## KLK6 (Kallikrein-6), Homo sapiens

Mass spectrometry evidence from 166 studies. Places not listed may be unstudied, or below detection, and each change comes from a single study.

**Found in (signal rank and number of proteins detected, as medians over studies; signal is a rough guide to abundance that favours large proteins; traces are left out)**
- cerebrospinal fluid	#54 of 680 (34 studies, middle half 36 to 77)
- organotypic epidermis	#210 of 6700 (1 study)
- stratum corneum	#220 of 3500 (1 study)
- HPAF-II cells	#200 of 2700 (3 studies, 110 to 980)
- breast milk	#99 of 460 (1 study)
- skin organoid epidermis	#390 of 7100 (1 study)
- uterine fluid	#270 of 2400 (1 study)
- vagina (microbial community with Homo sapiens)	#130 of 520 (1 study)
- jejunal enteroids	#840 of 6700 (1 study)
- motor cortex	#580 of 3000 (1 study)
- saliva	#360 of 800 (6 studies, 320 to 440)
- OE33 cells	#870 of 4600 (2 studies, 700 to 1000)
- epidermis	#520 of 1400 (2 studies, 400 to 630)
- Capan-2 cells	#740 of 2400 (3 studies, 610 to 1300)
- luminal progenitor cells	#1200 of 5800 (1 study)
- 3D intestinal model	#560 of 1100 (1 study)
- HT-29 cells	#1500 of 8000 (4 studies, 940 to 3600)
- colorectal cancer organoid cells	#1200 of 4700 (2 studies, 540 to 1900)
- sputum	#700 of 1500 (2 studies, 520 to 870)
- gingival crevicular fluid	#540 of 880 (1 study)
- bronchial epithelial cells (Homo sapiens with Severe acute respiratory syndrome coronavirus 2)	#1400 of 5400 (1 study)
- bronchial epithelial cells (Homo sapiens with Severe acute respiratory syndrome-related coronavirus)	#1400 of 5400 (1 study)
- anus	#980 of 2600 (1 study)
- esophagus	#1700 of 6000 (1 study)
- colon organoids	#1600 of 5100 (2 studies, 1200 to 2100)
- epidermis of skin equivalent	#1500 of 3700 (1 study)
- pancreatic cancer cell lines	#1600 of 3500 (1 study)
- tumor interstitial fluid	#1300 of 2200 (1 study)
- Calu-3 cells	#2400 of 7400 (2 studies, 1500 to 3300)
- HCC1937 cells	#1800 of 4100 (1 study)
- urine	#1400 of 2200 (2 studies, 1200 to 1500)
- white matter	#1700 of 3600 (3 studies, 1100 to 2200)
- medulla oblongata	#1600 of 2900 (1 study)
- enteroids	#2400 of 6300 (1 study)
- head and neck squamous cell carcinoma tumor	#2900 of 9200 (1 study)
- bronchial epithelial cells	#2300 of 5500 (1 study)
- intestinal epithelial cell monolayers	#2300 of 5500 (1 study)
- colon cancer cells	#3000 of 6100 (1 study)
- occipital cortex	#2400 of 3800 (1 study)
- gastric cancer cell lines	#3400 of 7500 (1 study)
- substantia nigra	#2800 of 5000 (2 studies, 2300 to 3300)
- OE19 cells	#2300 of 3200 (1 study)
- brainstem	#2700 of 4000 (1 study)
- GP2d cells	#3600 of 6700 (1 study)
- LS174T cells	#3400 of 6000 (1 study)
- Calu-3 cells (Homo sapiens with Severe acute respiratory syndrome coronavirus 2)	#3800 of 7400 (3 studies, 1200 to 4700)
- PEO1 cells	#3500 of 6300 (1 study)
- SW480 cells	#4100 of 8500 (3 studies, 2200 to 5300)
- SW620 cells	#3800 of 7200 (1 study)
- frontal cortex	#3200 of 5300 (2 studies, 2500 to 4000)
- BT-20 cells	#3500 of 6000 (2 studies, 2500 to 4500)
- LS1034 cells	#4000 of 7900 (1 study)
- DLD-1 cells	#3900 of 6700 (2 studies, 2600 to 5200)
- MIA PaCa-2 cells	#3900 of 6500 (2 studies, 3800 to 4000)
- cerebral cortex	#3700 of 5600 (3 studies, 1500 to 3800)
- SNU-C5 cells	#4400 of 8000 (1 study)
- AGS cells	#4100 of 6400 (2 studies, 3300 to 5000)
- ovarian tumor	#4900 of 8900 (1 study)
- SNU-C5 cells (Homo sapiens with Escherichia coli)	#5000 of 9100 (1 study)
- HPAC cells	#4200 of 6100 (1 study)
- EBC-1 cells	#4600 of 7100 (1 study)
- SW1990 cells	#4700 of 7000 (1 study)
- MDA-MB-468 cells	#6000 of 11000 (1 study)
- prefrontal cortex	#5500 of 8500 (1 study)
- LS180 cells	#6400 of 11000 (1 study)

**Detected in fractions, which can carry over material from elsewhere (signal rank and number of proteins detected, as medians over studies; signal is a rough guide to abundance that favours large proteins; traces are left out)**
- PC-9 cells, culture medium	#1 of 110 (1 study)
- Capan-2 cells, culture medium	#3 of 560 (1 study)
- colorectal cancer organoids, culture medium	#12 of 3700 (1 study)
- HT-29 cells, culture medium	#21 of 2200 (1 study)
- SW480 cells, culture medium	#36 of 3700 (2 studies, 23 to 50)
- COLO 205 cells, culture medium	#32 of 2200 (1 study)
- LS1034 cells, culture medium	#62 of 5700 (1 study)
- cerebrospinal fluid, bead-enriched fraction	#47 of 880 (1 study)
- cerebrospinal fluid, depleted of abundant proteins	#43 of 730 (4 studies, 29 to 48)
- LoVo cells, culture medium	#94 of 2100 (1 study)
- MDA-MB-468 cells, culture medium	#110 of 2400 (1 study)
- HCC4006 cells, culture medium	#120 of 850 (1 study)
- HCT116 cells, culture medium	#210 of 2500 (1 study)
- HCC4011 cells, culture medium	#140 of 850 (1 study)
- HT-29 cells, extracellular vesicles	#250 of 2300 (1 study)
- MIA PaCa-2 cells, culture medium	#270 of 2600 (2 studies, 68 to 480)
- cerebrospinal fluid, extracellular vesicles	#200 of 1300 (1 study)
- H3255 cells, culture medium	#180 of 840 (1 study)
- AsPC-1 cells, culture medium	#230 of 1300 (1 study)
- AGS cells, extracellular vesicles	#260 of 1400 (1 study)
- SW480 cells, extracellular vesicles	#340 of 2000 (1 study)
- colorectal cancer cell lines, culture medium	#490 of 4100 (1 study)
- keratinocytes, culture medium	#280 of 1200 (1 study)
- AGS cells, extracellular vesicles (Homo sapiens with Helicobacter pylori)	#330 of 1600 (1 study)
- HBEC34-KT cells, culture medium	#640 of 5000 (1 study)
- COLO 205 cells, extracellular vesicles	#430 of 2100 (1 study)
- pancreatic cancer cell lines, culture medium	#520 of 2900 (2 studies, 170 to 870)
- HNSCC cell lines, culture medium	#590 of 3000 (1 study)
- LoVo cells, extracellular vesicles	#560 of 2000 (1 study)
- cancer-associated fibroblasts, culture medium	#990 of 4100 (1 study)

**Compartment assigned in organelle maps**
- endoplasmic reticulum	CFBE41o- cells
- plasma membrane	U2OS cells
- nucleus	NCI-H2009 cells

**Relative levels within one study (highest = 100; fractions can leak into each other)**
- esophagus cancer cell lines 100, large intestine cancer cell lines 56, upper aerodigestive tract cancer cell lines 24, stomach cancer cell lines 23, down to autonomic ganglia cancer cell lines 5
- HCC1954 cells 100, HCC1937 cells 61, HCC1187 cells 26, HCC1569 cells 23, down to LCC2 cells 16
- HCC1143 cells 100, HCC38 cells 64, BT-20 cells 54, HCC1419 cells 28, down to CAL-51 cells 22
- HCC1937 cells 100, MDA-MB-468 cells 28, MDA-MB-453 cells 21, BT-549 cells 20, down to HCC1599 cells 17
- HT-29 cells 100, induced pluripotent stem cells 3, RKO cells 3
- SNU-182 cells 100, HuH-6 cells 7, HLE cells 1, PH5CH hepatocytes 1
- colorectal cancer cell lines culture medium 100, cancer-associated fibroblasts culture medium 59, pancreatic cancer cell lines culture medium 49, lung cancer cell lines culture medium 45
- SNU-182 cells 100, Huh-6 cells 7, HLE cells 1, PH5CH cells 1
- NCI-H1437 cells culture medium 100, NCI-H1975 cells culture medium 41

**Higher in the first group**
- DZNep vs vehicle, mock-infected [primary normal human bronchial epithelial cells (NHBE) grown in culture]: 2.2× (n=6)
- SARS-CoV infection vs mock, both vehicle-treated [primary normal human bronchial epithelial cells (NHBE) grown in culture]: 3.1× (n=6)
- TXNIP knockout vs non-targeting control [serum-free conditioned medium (secretome) of human DLD1 colorectal cancer cells]: 1.4× (n=3)
- embryoid body differentiation vs undifferentiated stem cells [embryoid bodies differentiated from human HS980 embryonic stem cells vs human HS980 embryonic stem cells]: 2.3× (n=3)
- toxic epidermal necrolysis vs healthy skin [pan-cytokeratin-positive keratinocytes laser-microdissected from FFPE skin biopsies of people]: quantified only in TEN (n=5)
- invasive carcinoma vs FOXJ1-negative epithelium [laser-microdissected epithelial cells from human fallopian tube lesions and high-grade serous carcinoma]: 3.6× (n=6)
- EGFR L858R vs GFP, both with wild-type p53 [serum-free conditioned medium of human HBEC3-KT bronchial epithelial cells]: 1.5× (n=3)
- PHD2 and GSTP1 double knockout vs control [human HT29 colorectal cancer cells]: 4.7× (n=3)
- 10 µM DUBTAC A1 (48 h) vs DMSO [human Huh7 cells]: 1.7× (n=3)
- day 17 of differentiation vs day 0 [human induced pluripotent stem cells differentiated into keratinocytes in culture]: quantified only in Day 17 (n=5)
- day 11 of differentiation vs day 0 iPSCs [human Ff-I01 iPSCs differentiated into hepatocyte-like cells in 2D culture]: 7× (n=3)
- day 13 of differentiation vs day 0 iPSCs [human Ff-I01 iPSCs differentiated into hepatocyte-like cells in 2D culture]: 22× (n=3)
- day 17 of differentiation vs day 0 iPSCs [human Ff-I01 iPSCs differentiated into hepatocyte-like cells in 2D culture]: 17× (n=2)
- day 21 of differentiation vs day 0 iPSCs [human Ff-I01 iPSCs differentiated into hepatocyte-like cells in 2D culture]: 8.7× (n=3)
- sotorasib plus JWJ-01-306 vs sotorasib alone (3 days) [human pancreatic ductal adenocarcinoma cells]: 1.8× (n=3)
- sotorasib plus JWJ-01-306 vs sotorasib alone (5 days) [human pancreatic ductal adenocarcinoma cells]: 4× (n=3)
- JNJ-64619178 plus indisulam (96 h) vs DMSO [human PSN1 pancreatic cancer cells]: 1.6× (n=8)
- 6 months after non-surgical periodontal treatment vs before treatment [saliva of adults with stage III grade C periodontitis]: 2× (n=10)
- 7 days after wounding vs 1 day after wounding [full-thickness skin biopsies from leg wounds of healthy older adults]: 3.6× (n=14)
- hypoxia vs normoxia, both at pH 6.4 [human SW1222 colorectal cancer cells]: 3.3× (n=3)
- acidic pH 6.4 vs pH 7.4, both in hypoxia [human SW1222 colorectal cancer cells]: 3.9× (n=3)
- BAP1 overexpression vs control [trophoblast organoids derived from human trophoblast stem cells]: 1.6× (n=3)
- Nutlin-3a (24 h) vs DMSO, in RFX7 knock-out cells [human U2OS osteosarcoma cells]: 1.9× (n=10)

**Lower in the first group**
- COVID-19 patients vs healthy controls [high-abundance-protein-depleted serum from adult humans]: 1.3× (n=7)
- SARS-CoV-2 infection (24 h) vs mock [human Calu-3 cells]: 2.8× (n=3)
- 1% blood spike-in vs no blood [cerebrospinal fluid from human donors]: 5.2× (n=4)
- subarachnoid hemorrhage vs control [cerebrospinal fluid from human patients]: 1.7× (n=4)
- IKKα knockout vs wild type [human colorectal cancer patient-derived organoid cells]: 2.1× (n=3)
- covalent PIN1 inhibitor CL41 vs DMSO [cultured human cells]: 1.7× (n=2)
- covalent PIN1 inhibitor CL71 vs DMSO [cultured human cells]: 1.6× (n=2)
- 5 µM clomiphene citrate (24 h) vs untreated [secretome of human fallopian tube secretory epithelial cells expanded in culture from tubal tissue]: 1.6× (n=3)
- IL-1β vs vehicle control [culture medium of human HaCaT keratinocytes]: 5× (n=5)
- auxin-induced UPF1 depletion (15 h) vs DMSO [human HCT116 cells with auxin-inducible degron-tagged UPF1]: 1.6× (n=5)
- auxin-induced UPF1 depletion (18 h) vs DMSO [human HCT116 cells with auxin-inducible degron-tagged UPF1]: 1.6× (n=5)
- indisulam (24 h) vs DMSO [human HCT116 cells]: 2.5× (n=6)
- 25 µM mitragynine (24 h) vs DMSO vehicle [human HT-29 colorectal adenocarcinoma cells]: 1.6× (n=5)
- 50 µM mitragynine (24 h) vs DMSO vehicle [human HT-29 colorectal adenocarcinoma cells]: 2.1× (n=5)
- passage 0 vs day 17 of differentiation [human induced pluripotent stem cells differentiated into keratinocytes in culture]: quantified only in Day 17 (n=5)
- apical-out suspension culture vs Matrigel culture, both in differentiation medium for 6 days [human jejunal enteroids derived from adult stem cells]: 46× (n=4)
- MMP15 siRNA vs control siRNA [conditioned medium of human MIA PaCa-2 cells]: 2× (n=3)
- radioresistant OE33R vs parental radiosensitive OE33P [human OE33 oesophageal adenocarcinoma cells]: 2.9× (n=4)
- 5 uM brequinar (7 days) vs DMSO [human PaTu-8902 pancreatic cancer cells]: 1.6× (n=3)
- abrocitinib 4 weeks vs before treatment, lesional skin [skin tape strips from adults with moderate-to-severe atopic dermatitis, abrocitinib arm]: 1.7× (n=11)

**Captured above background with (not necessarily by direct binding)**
- Ac4GalNAz-labelled pull-down vs vehicle (DMSO) pull-down [streptavidin pull-downs of newly synthesized extracellular matrix proteins from human NCI-H358 lung carcinoma cell tumoroids]: quantified only in tumoroid Ac4GalNAz (n=4)

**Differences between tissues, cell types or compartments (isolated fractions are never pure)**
- density fraction 4 (endo-lysosomal-enriched EVs) vs fraction 1 (plasma membrane-enriched EVs) [extracellular vesicles isolated by density gradient from postmortem brain tissue of individuals with Alzheimer's disease]: 2.6× lower (n=8)
- isolated cerebral vessels vs bulk cortical tissue [cortical brain tissue of healthy adult humans]: 7.4× lower (n=4)
- extracellular vesicles vs input CSF [Homo sapiens cerebrospinal fluid]: 8.9× lower (n=2, technical repeats)
- supermeres vs extracellular vesicle pellet, 2D culture [conditioned medium of human DiFi colorectal cancer cells]: quantified only in Supermere 2D (n=3)
- supermeres vs extracellular vesicle pellet, 3D culture [conditioned medium of human DiFi colorectal cancer cells]: quantified only in Supermere 3D (n=3)
- HT-29 cells vs iPSCs [Homo sapiens]: 30× higher (n=3)
- ductal organoids vs exocrine tissue [Homo sapiens]: quantified only in Ductal organoids (n=2)
- white matter vs cortex in control brain [laser-microdissected formalin-fixed post-mortem human brain tissue]: quantified only in control white matter (n=3)